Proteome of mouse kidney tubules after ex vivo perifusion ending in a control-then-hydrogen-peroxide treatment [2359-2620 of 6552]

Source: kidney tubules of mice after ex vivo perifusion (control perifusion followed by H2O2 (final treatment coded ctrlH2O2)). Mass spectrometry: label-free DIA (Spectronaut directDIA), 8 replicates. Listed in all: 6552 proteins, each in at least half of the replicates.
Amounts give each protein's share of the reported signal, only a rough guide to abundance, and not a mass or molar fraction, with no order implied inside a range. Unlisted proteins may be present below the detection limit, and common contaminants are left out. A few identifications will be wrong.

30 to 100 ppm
* Ahcyl2 [Q68FL4]
* Amdhd2 [Q8JZV7]
* Ap3s1 [Q9DCR2]
* Apoa4 [P06728]
* Asph [Q8BSY0]
* Aspscr1 [Q8VBT9]
* Atpaf2 [Q91YY4]
* Atxn10 [P28658]
* Bag1 [Q60739]
* Bclaf1 [Q8K019]
* Capn1 [O35350]
* Cideb [O70303]
* Col4a1 [P02463]
* Crocc [Q8CJ40]
* Czib [Q8BHG2]
* Dctn4 [Q8CBY8]
* Ears2 [Q9CXJ1]
* Efhd1 [Q9D4J1]
* Eif5 [P59325]
* Exoc4 [O35382]
* Farp1 [F8VPU2]
* Fcho2 [Q3UQN2]
* Galnt2 [Q6PB93]
* Gcat [O88986]
* Gosr1 [O88630]
* Hcfc1 [Q61191]
* Hspa14 [Q99M31]
* Iba57 [Q8CAK1]
* Igbp1 [Q61249]
* Inpp5f [Q8CDA1]
* Ipo7 [Q9EPL8]
* Itgav [P43406]
* Kctd12 [Q6WVG3]
* Kpna3 [O35344]
* Kpna4 [O35343]
* Lias [Q99M04]
* Macf1 [Q9QXZ0]
* Mark2 [Q05512]
* Mark3 [Q03141]
* Mpi [Q924M7]
* Mrpl20 [Q9CQL4]
* Mrpl40 [Q9Z2Q5]
* Mrps18a [Q99N85]
* Myh11 [O08638]
* Nhlrc3 [Q8CCH2]
* Nt5c2 [Q3V1L4]
* Ntmt1 [Q8R2U4]
* Nudt5 [Q9JKX6]
* Nup155 [Q99P88]
* Pacsin2 [Q9WVE8]
* Pard6b [Q9JK83]
* Pcmt1 [P23506]
* Pcna [P17918]
* Pkd2 [O35245]
* Plpp3 [Q99JY8]
* Pmm2 [Q9Z2M7]
* Pnpla8 [Q8K1N1]
* Ppp1r9b [Q6R891]
* Ppp2r2a [Q6P1F6]
* Prcp [Q7TMR0]
* Prdx4 [O08807]
* Prpf40a [Q9R1C7]
* Prxl2b [Q9DB60]
* Rabggta [Q9JHK4]
* Rfc2 [Q9WUK4]
* Rnf185 [Q91YT2]
* Scrn3 [Q3TMH2]
* Sdhaf1 [Q3U276]
* Sigmar1 [O55242]
* Skic8 [Q9ERF3]
* Smim26 [Q3V460]
* Syncrip [Q7TMK9]
* Tmed1 [Q3V009]
* Top1 [Q04750]
* Tpr [F6ZDS4]
* Trak2 [Q6P9N8]
* Trmu [Q9DAT5]
* Ubxn1 [Q922Y1]
* Washc4 [Q3UMB9]

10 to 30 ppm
* Aamdc [Q8R0P4]
* Abcd4 [O89016]
* Abhd3 [Q91ZH7]
* Acat3 [Q80X81]
* Adgrg1 [Q8K209]
* Afmid [Q8K4H1]
* Aimp2 [Q8R010]
* Ambp [Q07456]
* Anxa1 [P10107]
* Ap3m1 [Q9JKC8]
* Arhgap18 [Q8K0Q5]
* Arhgef7 [Q9ES28]
* Atl2 [Q6PA06]
* Atp6ap2 [Q9CYN9]
* B2m [P01887]
* Babam1 [Q3UI43]
* Banf1 [O54962]
* Blmh [Q8R016]
* Bola1 [Q9D8S9]
* Bspry [Q80YW5]
* Btd [Q8CIF4]
* Cars2 [Q8BYM8]
* Casr [Q9QY96]
* Ccser2 [Q3UHI0]
* Cd2ap [Q9JLQ0]
* Cd82 [P40237]
* Cdc37 [Q61081]
* Cdh2 [P15116]
* Chmp3 [Q9CQ10]
* Chuk [Q60680]
* Clp1 [Q99LI9]
* Commd3 [Q63829]
* Copg2 [Q9QXK3]
* Coq3 [Q8BMS4]
* Cpne1 [Q8C166]
* Creld2 [Q9CYA0]
* Crk [Q64010]
* Csnk2a1 [Q60737]
* Cstf2 [Q8BIQ5]
* Ctbs [Q8R242]
* Ctsc [P97821]
* Cxadr [P97792]
* Ddx21 [Q9JIK5]
* Ddx46 [Q569Z5]
* Decr2 [Q9WV68]
* Dhrs11 [Q3U0B3]
* Dhrs7 [Q9CXR1]
* Dmd [P11531]
* Dpm1 [O70152]
* Efhd2 [Q9D8Y0]
* Eif3c [Q8R1B4]
* Eif4g3 [Q80XI3]
* Eif5b [Q05D44]
* Emc3 [Q99KI3]
* Erap1 [Q9EQH2]
* Exoc2 [Q9D4H1]
* Exosc10 [P56960]
* Fads3 [Q9JJE7]
* Fam98b [Q80VD1]
* Far1 [Q922J9]
* Fgg [Q8VCM7]
* FRRS1 [Q8K385]
* Fubp3 [A2AJ72]
* Fut8 [Q9WTS2]
* Gimap4 [Q99JY3]
* Glod5 [Q9D8I3]
* Gmds [Q8K0C9]
* Golgb1 [E9PVZ8]
* Gripap1 [Q8VD04]
* Grsf1 [Q8C5Q4]
* Hint3 [Q9CPS6]
* Hip1r [Q9JKY5]
* Ilf2 [Q9CXY6]
* Jtb [O88824]
* Kank1 [E9Q238]
* Lamtor2 [Q9JHS3]
* Lims1 [Q99JW4]
* Lmbrd2 [Q8C561]
* Map2k4 [P47809]
* Me2 [Q99KE1]
* Meak7 [Q8K0P3]
* Mmgt1 [Q8K273]
* Mprip [P97434]
* Mrpl39 [Q9JKF7]
* Mttp [O08601]
* Muc1 [Q02496]
* Mup2 [P11589]
* Mydgf [Q9CPT4]
* Myo19 [Q5SV80]
* Myo7a [P97479]
* Nagk [Q9QZ08]
* Napg [Q9CWZ7]
* Nek7 [Q9ES74]
* Nhlrc2 [Q8BZW8]
* Niban1 [Q3UW53]
* Nmt1 [O70310]
* Nphs2 [Q91X05]
* Nudt12 [Q9DCN1]
* Pafah1b2 [Q61206]
* Pdp1 [Q3UV70]
* Pex39 [Q9D727]
* Pfas [Q5SUR0]
* Pfdn6 [Q03958]
* Phpt1 [Q9DAK9]
* Pik3c2a [Q61194]
* Pld3 [O35405]
* Plekhf1 [Q3TB82]
* Plekhg3 [Q4VAC9]
* Plin3 [Q9DBG5]
* Plxdc2 [Q9DC11]
* Ppat [Q8CIH9]
* Ppfibp1 [Q8C8U0]
* Prkcd [P28867]
* Proc [P33587]
* Prrc2a [Q7TSC1]
* Ptgds [O09114]
* Ptgs1 [P22437]
* Ptpn11 [P35235]
* Ptpra [P18052]
* Pts [Q9R1Z7]
* QNG1 [G3X8U3]
* Rab34 [Q64008]
* Rab9a [Q9R0M6]
* Ranbp2 [Q9ERU9]
* Rcc2 [Q8BK67]
* Reep5 [Q60870]
* Rogdi [Q3TDK6]
* Rps5 [P97461]
* Rps6ka3 [P18654]
* RtcA [Q9D7H3]
* Samhd1 [Q60710]
* Sars2 [Q9JJL8]
* Scamp4 [Q9JKV5]
* Sec62 [Q8BU14]
* Selenos [Q9BCZ4]
* Serpinb9 [O08797]
* Sestd1 [Q80UK0]
* Slc19a1 [P41438]
* Slc26a4 [Q9R155]
* Slc5a1 [Q8C3K6]
* Slc7a9 [Q9QXA6]
* Slco3a1 [Q8R3L5]
* Smap2 [Q7TN29]
* Smc3 [Q9CW03]
* Snta1 [Q61234]
* Snu13 [Q9D0T1]
* Sorbs3 [Q9R1Z8]
* Spink1 [P09036]
* Spire1 [Q52KF3]
* Srsf10 [Q9R0U0]
* Srsf4 [Q8VE97]
* Stard7 [Q8R1R3]
* Stau1 [Q9Z108]
* Stx3 [Q64704]
* Tamm41 [Q3TUH1]
* Tars1 [Q9D0R2]
* Tcerg1 [Q8CGF7]
* Timm10b [Q9WV96]
* Timm13 [P62075]
* Timm29 [Q8BGX2]
* Timp3 [P39876]
* Tm9sf3 [Q9ET30]
* Tmem106b [Q80X71]
* Tmem186 [Q9CR76]
* Tmem43 [Q9DBS1]
* Tmigd1 [Q9D7L8]
* Tom1 [O88746]
* Tomm22 [Q9CPQ3]
* Top2b [Q64511]
* Tor1aip2 [Q8BYU6]
* Trip6 [Q9Z1Y4]
* Ttc19 [Q8CC21]
* Uap1 [Q91YN5]
* Ubiad1 [Q9DC60]
* Ubl3 [Q9Z2M6]
* Uchl3 [Q9JKB1]
* Uchl5 [Q9WUP7]
* Ufc1 [Q9CR09]
* Ugt2b34 [Q8K154]
* Vasp [P70460]
* Vbp1 [P61759]
* Vps45 [P97390]
* Yipf4 [Q8C407]